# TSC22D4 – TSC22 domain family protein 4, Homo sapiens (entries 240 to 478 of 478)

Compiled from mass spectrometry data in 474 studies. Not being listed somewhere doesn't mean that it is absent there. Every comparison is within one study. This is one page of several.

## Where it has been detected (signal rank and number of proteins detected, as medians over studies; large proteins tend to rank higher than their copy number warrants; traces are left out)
* HEL92.1.7 cells; #3700 of 5800 (1 study)
* BT-474 cells; #3700 of 5800 (4 studies, 2700 to 4100)
* Mast97 cells; #4500 of 8700 (1 study)
* HCT116 cells; #3700 of 6000 (5 studies, 2300 to 6900)
* A549 cells (Homo sapiens with Influenza A virus); #4500 of 8800 (2 studies, 3300 to 5800)
* liver sinusoidal endothelial cells; #4000 of 6800 (1 study)
* umbilical vein endothelial cells; #3800 of 6200 (2 studies, 3200 to 4400)
* pericytes; #3900 of 6500 (1 study)
* SET-2 cells; #3800 of 5900 (1 study)
* mesangial cells; #4100 of 6800 (1 study)
* A549-ACE2 cells (Homo sapiens with Severe acute respiratory syndrome coronavirus 2); #3700 of 5700 (1 study)
* HEK293T cells; #4200 of 7300 (12 studies, middle half 3400 to 4800)
* A549 cells; #4400 of 7900 (7 studies, 3300 to 6000)
* HEK293 cells; #4200 of 7200 (14 studies, middle half 2900 to 4600)
* synovial membrane; #4100 of 7000 (1 study)
* KCNR cells; #4600 of 8700 (1 study)
* HMy2.C1R cells; #4400 of 7700 (1 study)
* MAST109 cells; #4700 of 8700 (1 study)
* cerebral organoids; #4200 of 7200 (4 studies, 4000 to 4700)
* VL-17A cells; #3900 of 6100 (1 study)
* A549 cells (Homo sapiens with Simian adenovirus Y25 with Severe acute respiratory syndrome coronavirus 2); #4000 of 6400 (1 study)
* peripheral blood leukemia cells; #3800 of 5800 (1 study)
* T24 cells; #4400 of 7700 (2 studies, 3800 to 5000)
* iPSC-derived cardiac cells; #4200 of 6800 (1 study)
* U2OS cells; #4300 of 7400 (7 studies, 2600 to 4900)
* TIG-3 cells; #4100 of 6700 (1 study)
* prostate cancer organoids; #4300 of 7100 (1 study)
* cervical squamous cell carcinoma cells; #4100 of 6300 (1 study)
* breast; #3900 of 5900 (1 study)
* A549-ACE2 cells; #3900 of 5700 (1 study)
* intestinal organoid monolayers (Homo sapiens with microbial community); #4100 of 6300 (1 study)
* SIG-M5 cells; #3900 of 5800 (1 study)
* Ewing sarcoma cells; #4400 of 7300 (1 study)
* A549-ACE2 cells (Homo sapiens with Severe acute respiratory syndrome-related coronavirus); #3900 of 5700 (1 study)
* EA.hy926 cells; #4600 of 7900 (2 studies, 4000 to 5100)
* colorectal tumor; #5200 of 10000 (1 study)
* SK-MEL-28 cells; #5400 of 11000 (1 study)
* medulloblastoma; #4700 of 8200 (1 study)
* Huh7 cells; #4700 of 8200 (5 studies, 2300 to 5700)
* SH-SY5Y cells; #5000 of 9000 (6 studies, 4000 to 6200)
* medulloblastoma tumor; #4800 of 8300 (1 study)
* MCF10A cells; #4800 of 8400 (2 studies, 4600 to 5000)
* exocrine pancreas; #4400 of 6700 (1 study)
* HUVEC-CS cells; #4100 of 5900 (1 study)
* exocrine pancreas parenchyma; #4100 of 5900 (1 study)
* MRC-5 cells (Homo sapiens with Simian adenovirus Y25 with Severe acute respiratory syndrome coronavirus 2); #4100 of 5900 (1 study)
* synovial fibroblasts; #4200 of 6000 (1 study)
* 1321N1 cells; #5700 of 11000 (1 study)
* RC-K8 cells; #4900 of 7800 (1 study)
* Flp-In T-REx 293 cells; #5000 of 8300 (1 study)
* prostate cancer cells; #5400 of 9600 (1 study)
* NCI-H1975 cells; #4900 of 7900 (1 study)
* BE(2)-C cells; #4800 of 7400 (1 study)
* OCI-Ly1 cells; #4900 of 7900 (1 study)
* DLD-1 cells; #5400 of 9300 (2 studies, 4100 to 6600)
* hESC-derived organoids; #4800 of 7200 (1 study)
* HMC3 cells; #5100 of 8200 (1 study)
* Merkel cell carcinoma xenograft tumor (Homo sapiens with Mus musculus); #5800 of 11000 (1 study)
* MEG-01 cells; #4800 of 7400 (1 study)
* fibroblasts (Homo sapiens with Human betaherpesvirus 5); #4700 of 6900 (1 study)
* LNCaP AI cells; #4700 of 6700 (1 study)
* T-REx-293 cells; #4800 of 7100 (2 studies, 3400 to 6200)
* A431 cells; #5100 of 7900 (1 study)
* cultured breast cell line; #4800 of 6900 (1 study)
* iPSC-derived neuronal cells; #5000 of 7600 (1 study)
* LNCaP cells; #5500 of 8800 (1 study)
* SEM cells; #5300 of 8100 (1 study)
* HT-1080 cells; #5500 of 8500 (2 studies, 5400 to 5500)
* TT cells; #5300 of 8100 (1 study)
* A2780 cells; #5200 of 7600 (2 studies, 5100 to 5400)
* LS180 cells; #6300 of 11000 (1 study)
* embryonic stem cells; #5600 of 8400 (2 studies, 5000 to 6100)
* induced pluripotent stem cells; #5500 of 8000 (3 studies, 4300 to 6400)
* HEK293 Flp-In cells; #5700 of 8400 (1 study)
* foreskin fibroblasts; #5800 of 9000 (1 study)
* COR-L24 cells; #5700 of 8500 (1 study)
* head and neck squamous cell carcinoma tumor; #6000 of 9200 (1 study)
* embryoid bodies; #6000 of 8900 (1 study)
* prefrontal cortex; #5900 of 8500 (1 study)

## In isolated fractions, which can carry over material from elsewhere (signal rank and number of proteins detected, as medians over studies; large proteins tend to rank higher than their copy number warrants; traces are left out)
* brain white matter, myelin; #1100 of 4600 (1 study)

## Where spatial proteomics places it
* cytosol; U2OS cells, HEK293 cells, THP-1 cells, iNeurons, iPSC-CMs

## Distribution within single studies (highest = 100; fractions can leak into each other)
* haematopoietic and lymphoid cancer cell lines 100, skin cancer cell lines 49, large intestine cancer cell lines 43, stomach cancer cell lines 43, down to thyroid cancer cells 21
* HCC1569 cells 100, HCC1187 cells 99, HCC70 cells 89, LCC2 cells 89, down to HCC1937 cells 57
* MDA-MB-157 cells 100, MCF7 cells 71, BT-20 cells 57, SUM149PT cells 54, down to CAL-51 cells 37
* NB4 cells 100, RS4;11 cells 98, UT-7 cells 85, OCI-AML3 cells 56, down to SIG-M5 cells 23
* SH-4 cells 100, SK-MEL-3 cells 82, G-361 cells 78, A375 cells 42, down to RPMI-7951 cells 14
* Kasumi-2 cells 100, NALL-1 cells 92, SUP-B15 cells 90, MHH-CALL-4 cells 88, down to A3 cells 40
* SK-N-AS cells 100, Jurkat cells 49, CAL-33 cells 48, HEK293T cells 35
* SNU-387 cells 100, PH5CH hepatocytes 92, SNU-182 cells 78, PLC/PRF/5 cells 38, down to HuH-6 cells 11
* K562 cells 100, MCF7 cells 73, NCI-H1975 cells 45, A431 cells 42, down to SK-MEL-147 cells 17
* PANC-1 cells 100, Panc 10.05 cells 63, AsPC-1 cells 52, HPAC cells 46, down to SW1990 cells 40
* K562 cells 100, HEK293 cells 63, GAMG cells 43, MCF7 cells 41, down to HepG2 cells 5
* SNU-387 cells 100, PH5CH cells 92, PH5CH-LTm cells 87, SNU-182 cells 79, down to Huh-6 cells 11

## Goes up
* human A375 melanoma cells | vemurafenib (24 h) vs untreated | 1.5× (n=3)
* cultured human cells | FBL knockdown vs scrambled control, 96 h | 1.5× (n=3)
* embryoid bodies differentiated from human HS980 embryonic stem cells vs human HS980 embryonic stem cells | embryoid body differentiation vs undifferentiated stem cells | 1.5× (n=3)
* human fibroblast cells | Sendai virus (6 h) vs uninfected | 1.4× (n=2)
* human fibroblast cells | Sendai virus (8 h) vs uninfected | 1.4× (n=2)
* human HCC827 lung adenocarcinoma cells | gefitinib-resistant HCC827/GR vs parental HCC827 | 1.6× (n=3)
* human HEK293T cells | DMAC1 knockout vs wild type | 1.6× (n=3)
* human imBMEP-A immortalized bone marrow erythroid progenitor cells | day 7 vs day 0 of differentiation | 4.6× (n=8)
* human hiPSC-derived Ngn2-induced neurons vs human hiPSCs | Ngn2-induced neurons (18 days) vs hiPSCs | 2.6× (n=2)
* human iPSC-derived NGN2-induced glutamatergic neurons | differentiation time point 10 vs time point 1 | 6.9× (n=2)
* H9 human embryonic stem cells differentiating into induced neurons by NGN2 induction | day 1 vs day 0 of neuronal differentiation | 1.4× (n=2)
* H9 human embryonic stem cells differentiating into induced neurons by NGN2 induction | day 2 vs day 0 of neuronal differentiation | 1.8× (n=2)
* H9 human embryonic stem cells differentiating into induced neurons by NGN2 induction | day 4 vs day 0 of neuronal differentiation | 2.8× (n=2)
* H9 human embryonic stem cells differentiating into induced neurons by NGN2 induction | day 6 vs day 0 of neuronal differentiation | 2.7× (n=2); this study has 3 more such comparisons
* human iPSC-derived cells carrying doxycycline-inducible NGN2, cultured feeder-free | day 7 of neuronal induction vs undifferentiated iPSCs | 3.1× (n=3)
* human iPSC-derived cells carrying doxycycline-inducible NGN2, cultured feeder-free | day 14 of neuronal induction vs undifferentiated iPSCs | 2.2× (n=3)
* human iPSC-derived cardiomyocytes | day 60 vs day 5 of maturation, wild type | 5× (n=3)
* human iPSC-derived endothelial cells vs human induced pluripotent stem cells | iPSC-derived endothelial cells (day 21) vs undifferentiated iPSCs | 7.5× (n=3)
* human KOLF2.1J iPSCs differentiated into neurons in culture | day 10 of neuronal differentiation vs undifferentiated iPSCs | 1.8× (n=5)
* human KOLF2.1J iPSCs differentiated into neurons in culture | day 14 of neuronal differentiation vs undifferentiated iPSCs | 1.6× (n=5)
* human JMSU1 bladder cancer cells | erdafitinib-resistant vs parental | 1.8× (n=3)
* human K029A melanoma cells | chronic BRAF-inhibitor resistant vs parental, both DMSO-treated | 1.5× (n=3)
* human LNCaP cells grown in charcoal-stripped serum medium | 10 nM R1881 vs ethanol vehicle | 1.6× (n=3)
* human MCF7 breast cancer cells | long-term estrogen-deprived (LTED) vs parental, both serum-starved and unstimulated | 2.8× (n=3)
* human MCF7 breast cancer cells | long-term estrogen-deprived (LTED) cells in their own estrogen-free medium vs parental cells in normal medium | 2.7× (n=3)
* human MCF7 breast cancer cells | long-term estrogen deprivation vs parental regular medium | 2.4× (n=3)
* human MDA-MB-231 breast cancer cells | palbociclib (7 days) vs DMSO, in serum-containing medium | 1.8× (n=2)
* human MDA-MB-231 breast cancer cells | palbociclib (7 days) vs DMSO, serum-free medium for the last 24 h | 1.5× (n=3)
* human MDA-MB-231 triple-negative breast cancer cells | radioresistant vs parental (radiosensitive) | 3.4× (n=3)
* WHO grade I meningioma tumour tissue from patients | formalin-fixed paraffin-embedded vs fresh frozen preservation | 2.2× (n=8)
* human ReNcell neural stem cells differentiated into neurons | day 3 vs day 0 of neuronal induction, 2D culture | 2.4× (n=2)
* human ReNcell neural stem cells differentiated into neurons | day 8 vs day 0 of neuronal induction, 2D culture | 2.8× (n=2)
* human ReNcell neural stem cells differentiated into neurons | day 18 vs day 0 of neuronal induction, 2D culture | 2.2× (n=2)
* human ReNcell neural stem cells differentiated into neurons | day 3 vs day 0 of neuronal induction, 3D culture | 1.5× (n=2)
* human ReNcell neural stem cells differentiated into neurons | day 8 vs day 0 of neuronal induction, 3D culture | 1.5× (n=2)
* human SH-SY5Y neuroblastoma cells | heterozygous USP7 knockout vs wild type, undifferentiated | 1.7× (n=3)
* human SH-SY5Y neuroblastoma cells | differentiated vs undifferentiated, wild type | 2.6× (n=3)
* human SH-SY5Y neuroblastoma cells | differentiation for 10 days vs undifferentiated, wild type | 1.6× (n=3)
* human SKOV3-IP1 ovarian cancer cells | 500 nM decitabine vs untreated | 2.6× (n=3)
* formalin-fixed paraffin-embedded testis biopsies from men with azoospermia | Sertoli cell only syndrome vs obstructive azoospermia with normal spermatogenesis | 6× (n=9)
* human naive pluripotent stem cells differentiated in 2D culture toward trophectoderm | 2% DMSO vs N2B27 medium without DMSO | 2.1×
* primary human umbilical vein endothelial cells (HUVEC) cultured in vitro | 1 mM glyoxal (48 h) vs untreated | 1.6× (n=4)
* tissue-engineered human veins | reconditioning with whole blood vs decellularized | 3× (n=15)

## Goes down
* primary B cells isolated from human peripheral blood and cultured | EBV infection (2 days) vs uninfected | 1.4× (n=3)
* primary B cells isolated from human peripheral blood and cultured | EBV infection (4 days) vs uninfected | 1.5× (n=3)
* primary B cells isolated from human peripheral blood and cultured | EBV infection (7 days) vs uninfected | 1.4× (n=3)
* primary B cells isolated from human peripheral blood and cultured | EBV infection (14 days) vs uninfected | 1.4× (n=3)
* patient-derived GNS166 glioma stem cells cultured as adherent neural stem cell cultures | 5 µM FRB44 vs untreated | 1.8× (n=4)
* human HL-60 acute myeloid leukemia cells | venetoclax-azacitidine resistant subline vs parental | 1.8× (n=4)
* human induced pluripotent stem cells 201B7 vs human dermal fibroblasts HDF1388 in culture | iPSC 201B7 vs parental dermal fibroblasts | 2.8× (n=3)
* human Ff-I01 iPSCs differentiated into hepatocyte-like cells in 2D culture | day 7 of differentiation vs day 0 iPSCs | 1.5× (n=3)
* human Ff-I01 iPSCs differentiated into hepatocyte-like cells in 2D culture | day 17 of differentiation vs day 0 iPSCs | 2.3× (n=2)
* human K562 chronic myeloid leukemia cells and their imatinib-resistant derivative ImR | imatinib-resistant ImR vs parental K562, both drug-free | 1.4× (n=4)
* human KGN granulosa tumor cells | PUM2 siRNA vs non-targeting siRNA | 1.5× (n=3)
* human LNCaP prostate cancer cells vs human RWPE-1 benign prostate epithelial cells | LNCaP prostate cancer cells vs benign RWPE-1 cells, both in MEM | 2× (n=3)
* monocyte-derived myeloid cells from healthy human blood donors | CAF-induced MDSC vs immature dendritic cells | 1.8× (n=3)
* human RWPE-1 benign prostate epithelial cells | KSFM vs MEM culture medium in RWPE-1 cells | 1.7× (n=3)

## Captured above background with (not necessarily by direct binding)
* APEX2 proximity-labelling streptavidin pull-downs from human HEK293 Flp-In T-REx cells | APEX2-ULK1 vs APEX2 alone, both with non-targeting siRNA | 3.7× (n=3)
* APEX2 proximity-labelling streptavidin pull-downs from human HEK293 Flp-In T-REx cells | APEX2-ULK1 vs APEX2 alone, both with FIP200 siRNA | 2.3× (n=3)
* anti-GFP pull-downs from human HEK293 cells | GFP-NRBP1 pull-down vs wild-type cells (no GFP), both treated with 0.5 M sorbitol for 30 min | quantified only in GFP-NRBP1 sorbitol (n=5, technical repeats)
* streptavidin pull-downs of biotinylated proteins from human HEK293T cells | APEX2-HspB2 with equimolar HspB3 vs APEX2-NLS control | 2.5× (n=2)
* anti-FLAG/STREP affinity purifications from human HEK293T cells | FLAG-STREP-Elongin-C/MYC-Elongin-B pull-down vs FLAG-STREP empty vector pull-down | quantified only in Elongin-C bait (n=3)
* immunoprecipitates from human JJN3 myeloma cells | anti-DCAF1 pull-down vs IgG pull-down, VPR08 (150)-treated cells | quantified only in DCAF1 VPR08 150 (n=3)
* streptavidin pull-downs of biotinylated proteins from human MDA-MB-231 cells expressing myc-BioID2, grown with biotin | BioID2-NRBP1 pull-down vs BioID2 alone | 610× (n=3)
* streptavidin pull-downs from human NB4 promyelocytic leukemia cells differentiated with ATRA for 7 days | BirA-KINDLIN3 vs wild type, both with biotin | quantified only in BirA-KINDLIN3 + biotin (n=3)
* APEX2 proximity-labelling streptavidin pull-downs from human U2OS Flp-In T-REx cells expressing mitochondria-anchored FRB-FIS1 | APEX2-ULK1 wild type vs APEX2 alone, both tethered to mitochondria | 3.5× (n=3)

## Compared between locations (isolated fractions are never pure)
* Homo sapiens CD4+ T cells | nucleus vs cytosol, resting cells | 5.2× lower (n=3)
* Homo sapiens CD4+ T cells | membrane/organelle fraction vs cytosol, resting cells | 4.2× lower (n=3)
* human HEK293T cells expressing cleavable epitope-tagged SEC61b | microsomes vs cell lysate | 1.5× lower (n=3)
* Homo sapiens | HepG2 cells vs PH5CH hepatocytes | 4.7× lower (n=3)
* Homo sapiens | HLE cells vs PH5CH hepatocytes | 4× lower (n=3)
* Homo sapiens | HUVECs vs iPSCs | 18× higher (n=3)
* sorted cells of the IDH1-mutant astrocytoma-derived line LGG275 after growth factor withdrawal | CD44-negative GLAST-negative oligodendrocyte-like cells vs CD44-positive GLAST-positive astrocyte-like cells | 1.8× lower (n=3)
* Homo sapiens | PC3 vs 22RV1 cells, both vehicle controls in full medium | 1.9× lower (n=2)
* Homo sapiens | whole adipose tissue vs stromal vascular fraction | 4.2× higher (n=7)

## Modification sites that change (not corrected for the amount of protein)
* S123 phosphorylation (Q9Y3Q8): human D425 medulloblastoma cells | Prostetin (250 nM, 1 h) vs DMSO, both stimulated with bFGF | 1.4× lower (n=3)
* S123 phosphorylation (Q9Y3Q8): human NCI-H358 lung cancer cells | MRTX1257 (24 h) vs DMSO | 1.4× higher (n=4)
* S123 phosphorylation (Q9Y3Q8): human SW837 colorectal cancer cells | MRTX1257 (24 h) vs DMSO | 1.4× higher (n=4)
* S158 phosphorylation (Q9Y3Q8): human BT-474 cells | 10% serum (10 min) vs untreated | 1.9× higher (n=4)
* S158 phosphorylation (Q9Y3Q8): human DLD-1 cells | 10% serum (10 min) vs untreated | 50× higher (n=4)
* S165 phosphorylation (Q9Y3Q8): human BT-474 cells | 10% serum (10 min) vs untreated | 1.6× lower (n=4)
* S165 phosphorylation (Q9Y3Q8): human cardiac myocytes (HCM) in culture | 10% serum (10 min) vs untreated | 2.7× lower (n=4)
* S165 phosphorylation (Q9Y3Q8): human DLD-1 cells | 10% serum (10 min) vs untreated | 2.6× lower (n=4)
* S165 phosphorylation (Q9Y3Q8): patient-derived glioblastoma stem-like cells grown in culture | Humanin (200 nM, 12 h) vs untreated | 1.9× lower (n=3)
* S165 phosphorylation (Q9Y3Q8): human NCI-H358 lung cancer cells | MRTX1257 (24 h) vs DMSO | 1.8× higher (n=4)
* S165 phosphorylation (Q9Y3Q8): human HMEC-1 microvascular endothelial cells | calcium ionophore-derived EVs (30 min) vs PBS | 1.9× lower (n=3)
* S165 phosphorylation (Q9Y3Q8): human OVCAR5 ovarian cancer cells | cisplatin for 24 h vs untreated, V5 control cells | 2.7× higher (n=4)
* S165 phosphorylation (Q9Y3Q8): human skin-derived mast cells cultured from skin | SCF (8 min) vs untreated | 3.7× lower (n=3)
* S165 phosphorylation (Q9Y3Q8): human SW837 colorectal cancer cells | MRTX1257 (24 h) vs DMSO | 2× higher (n=4)
* S165 phosphorylation (Q9Y3Q8): human U251 glioblastoma cells | 10 µM L41 (72 h) vs untreated | 1.9× higher (n=4)
* S165 phosphorylation (Q9Y3Q8): human U251 glioblastoma cells carrying doxycycline-inducible shRNA | DYRK1A knockdown (doxycycline 72 h) vs same cells without doxycycline | 2× lower (n=4)
* S190 phosphorylation (Q9Y3Q8): human BL-2 Burkitt lymphoma cells | 30 min anti-IgM stimulation vs unstimulated, both with DMSO solvent | 1.5× lower (n=2)
* S190 phosphorylation (Q9Y3Q8): human HaCaT cells | 10% serum (10 min) vs untreated | 2.1× lower (n=4)
* S190 phosphorylation (Q9Y3Q8): human MIA PaCa-2 pancreatic cancer cells | MRTX1257 (24 h) vs DMSO | 1.9× lower (n=4)
* S190 phosphorylation (Q9Y3Q8): human MIA PaCa-2 cells | 10% serum (10 min) vs untreated | 1.9× lower (n=4)
* S190 phosphorylation (Q9Y3Q8): human PANC-1 pancreatic carcinoma cells | vvDD-IL2 vaccinia virus infection vs mock | 1.6× lower (n=4)
* S215 phosphorylation (Q9Y3Q8): washed blood platelets from healthy adult volunteers | CRP-XL (10 µg/ml, 5 min) vs resting | 1.7× lower (n=5)
* S225 phosphorylation (Q9Y3Q8): human HaCaT cells | 10% serum (10 min) vs untreated | 6.1× lower (n=4)
* S225 phosphorylation (Q9Y3Q8): differentiated human SGBS adipocytes at day 12 | 2 µM rosiglitazone vs solvent control | 2.4× lower (n=4)
* S225 phosphorylation (Q9Y3Q8): differentiated human SGBS adipocytes at day 12 vs human SGBS preadipocytes | differentiated adipocytes (solvent) vs preadipocytes | 1.7× higher (n=4)
* S233 phosphorylation (Q9Y3Q8): human HaCaT cells | 10% serum (10 min) vs untreated | 1.8× higher (n=4)
* S233 phosphorylation (Q9Y3Q8): differentiated human SGBS adipocytes at day 12 | 2 µM rosiglitazone vs solvent control | 2.3× lower (n=4)
* S233 phosphorylation (Q9Y3Q8): differentiated human SGBS adipocytes at day 12 vs human SGBS preadipocytes | differentiated adipocytes (solvent) vs preadipocytes | 1.7× higher (n=4)
* S263 phosphorylation (Q9Y3Q8): human BT-474 cells | 10% serum (10 min) vs untreated | 35× higher (n=4)
* S264 phosphorylation (Q9Y3Q8): human ML-1 cells | 10% serum (10 min) vs untreated | 2.1× higher (n=4)
* S279 phosphorylation (Q9Y3Q8): human A549-ACE2 cells | SARS-CoV-2 infection (24 h) vs mock | 1.6× higher (n=3)
* S279 phosphorylation (Q9Y3Q8): human BL-2 Burkitt lymphoma cells | 30 min anti-IgM stimulation vs unstimulated, both with DMSO solvent | 2.6× higher (n=2)
* S279 phosphorylation (Q9Y3Q8): human BT-474 cells | 10% serum (10 min) vs untreated | 2.2× higher (n=4)
* S279 phosphorylation (Q9Y3Q8): human coronary artery endothelial cells in culture | VEGFA (15 min) vs untreated | 3.7× higher (n=4)
* S279 phosphorylation (Q9Y3Q8): human DLD-1 cells | 10% serum (10 min) vs untreated | 2.5× higher (n=4)
* S279 phosphorylation (Q9Y3Q8): human NCI-H358 lung cancer cells | MRTX1257 (24 h) vs DMSO | 2.3× lower (n=4)
* S279 phosphorylation (Q9Y3Q8): human HaCaT cells | 10% serum (10 min) vs untreated | 2.3× higher (n=4)
* S279 phosphorylation (Q9Y3Q8): human HepG2 cells | 10% serum (10 min) vs untreated | 2.3× higher (n=4)
* S279 phosphorylation (Q9Y3Q8): human foreskin fibroblast HFF-1 cells | monkeypox virus infection (12 h) vs mock | 1.8× higher (n=5)
* S279 phosphorylation (Q9Y3Q8): human foreskin fibroblast HFF-1 cells | monkeypox virus infection (24 h) vs mock | 2.1× higher (n=5)
* S279 phosphorylation (Q9Y3Q8): human JMSU1 bladder cancer cells | erdafitinib-resistant vs parental | 3.2× higher (n=3)
* S279 phosphorylation (Q9Y3Q8): human MCF7 breast cancer cells | long-term estrogen-deprived (LTED) vs parental, both serum-starved and unstimulated | 5.6× higher (n=3)
* S279 phosphorylation (Q9Y3Q8): human MCF7 breast cancer cells | long-term estrogen-deprived (LTED) cells in their own estrogen-free medium vs parental cells in normal medium | 3.8× higher (n=3)
* S279 phosphorylation (Q9Y3Q8): human MIA PaCa-2 pancreatic cancer cells | MRTX1257 (24 h) vs DMSO | 1.8× lower (n=4)
* S279 phosphorylation (Q9Y3Q8): differentiated human SGBS adipocytes at day 12 | 2 µM rosiglitazone vs solvent control | quantified only in rosiglitazone (n=4)
* S279 phosphorylation (Q9Y3Q8): human SW837 colorectal cancer cells | MRTX1257 (24 h) vs DMSO | 1.5× lower (n=4)
* S279 phosphorylation (Q9Y3Q8): human WM239a melanoma cells stably expressing BRAF V600E | trametinib (1 µM, 2 h) vs DMSO | 6.3× lower (n=4)
* S279 phosphorylation (Q9Y3Q8): orthotopic xenograft tumours of human HPAF-II pancreatic cancer cells in NSG mice | ETC-159 (56 h) vs vehicle | 2.2× higher (n=5)
* S306 phosphorylation (Q9Y3Q8): human MCF7 breast cancer cells | long-term estrogen-deprived (LTED) vs parental, both serum-starved and unstimulated | 2.9× higher (n=3)
* S49 phosphorylation (Q9Y3Q8): human BL-2 Burkitt lymphoma cells | 30 min anti-IgM stimulation vs unstimulated, both with DMSO solvent | 1.3× higher (n=2)
* S62 phosphorylation (Q9Y3Q8): differentiated human SGBS adipocytes at day 12 | 2 µM rosiglitazone vs solvent control | 4.9× higher (n=4)
* S62 phosphorylation (Q9Y3Q8): human U251 glioblastoma cells | 10 µM ALGERNON (72 h) vs untreated | 1.6× lower (n=4)
* S62 phosphorylation (Q9Y3Q8): human U251 glioblastoma cells carrying doxycycline-inducible shRNA | DYRK1A shRNA vs scramble control, both with doxycycline for 72 h | 2.3× lower (n=4)
* T206 phosphorylation (Q9Y3Q8): washed blood platelets from healthy adult volunteers | CRP-XL (10 µg/ml, 5 min) vs resting | 2.2× lower (n=5)
* T211 phosphorylation (Q9Y3Q8): human cardiac myocytes (HCM) in culture | 10% serum (10 min) vs untreated | 2.5× lower (n=4)
* T211 phosphorylation (Q9Y3Q8): human DLD-1 cells | 10% serum (10 min) vs untreated | 1.5× lower (n=4)
* T211 phosphorylation (Q9Y3Q8): human HaCaT cells | 10% serum (10 min) vs untreated | 1.9× lower (n=4)
* T211 phosphorylation (Q9Y3Q8): human ML-1 cells | 10% serum (10 min) vs untreated | 2.6× lower (n=4)
* T211 phosphorylation (Q9Y3Q8): human PANC-1 pancreatic carcinoma cells | vvDD-IL2 vaccinia virus infection vs mock | 1.4× higher (n=4)
* T211 phosphorylation (Q9Y3Q8): human RPE1 epithelial cells | DYRK1B-SFB overexpression (doxycycline, 36 h) vs DYRK1B control line | 1.6× higher (n=2)
* T211 phosphorylation (Q9Y3Q8): differentiated human SGBS adipocytes at day 12 vs human SGBS preadipocytes | differentiated adipocytes (solvent) vs preadipocytes | quantified only in preadipocytes (n=4)
* T229 phosphorylation (Q9Y3Q8): washed blood platelets from healthy adult volunteers | CRP-XL (10 µg/ml, 5 min) vs resting | 2.1× lower (n=5)
* T229 phosphorylation (Q9Y3Q8): human MIA PaCa-2 pancreatic cancer cells | MRTX1257 (24 h) vs DMSO | 1.3× higher (n=4)
* T229 phosphorylation (Q9Y3Q8): human OVCAR5 ovarian cancer cells | cisplatin for 24 h vs untreated, V5 control cells | 2.9× higher (n=4)
* T229 phosphorylation (Q9Y3Q8): human retinal pigment epithelial cells | USP7 inhibitor (2 h) vs untreated | 1.4× lower (n=3)
* T229 phosphorylation (Q9Y3Q8): human retinal pigment epithelial cells | okadaic acid vs untreated | 1.4× lower (n=3)
* T229 phosphorylation (Q9Y3Q8): differentiated human SGBS adipocytes at day 12 | 2 µM rosiglitazone vs solvent control | 2.4× lower (n=4)
* T229 phosphorylation (Q9Y3Q8): human pluripotent stem cells differentiating into cerebral organoids | 8 days vs 0 min of differentiation | 1.3× higher (n=4)
* T57 phosphorylation (Q9Y3Q8): human HaCaT cells | 10% serum (10 min) vs untreated | 15× lower (n=4)
* T57 phosphorylation (Q9Y3Q8): human OVCAR5 ovarian cancer cells | cisplatin for 24 h vs untreated, V5 control cells | quantified only in V5 cisplatin 24h (n=4)
* Y19 phosphorylation (Q9Y3Q8): human DLD-1 cells | 10% serum (10 min) vs untreated | 1.7× higher (n=4)